Title: Scn5a Sodium channel protein type 5 subunit alpha, Rattus norvegicus

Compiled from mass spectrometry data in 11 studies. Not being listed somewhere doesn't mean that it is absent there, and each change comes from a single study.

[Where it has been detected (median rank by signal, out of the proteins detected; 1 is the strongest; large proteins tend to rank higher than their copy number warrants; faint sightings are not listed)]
  left ventricle; #2500 of 5400 (1 study)
  heart left ventricle; #2100 of 3600 (2 studies, 1900 to 2400)
  heart; #2400 of 4600 (5 studies, 1300 to 2600)
  left atrium; #3000 of 5600 (1 study)
  right ventricle; #3100 of 5300 (1 study)
  right atrium; #3300 of 5700 (1 study)
  atrial cardiomyocytes; #3000 of 4400 (1 study)

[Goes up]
  7-day myotubes vs undifferentiated myoblasts — membrane-enriched fraction of rat L6 myoblast cell line differentiated into myotubes — 1.6x (n=3)

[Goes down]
  Tbx18 transduction vs GFP transduction — neonatal rat ventricular myocytes in culture — 1.6x (n=5)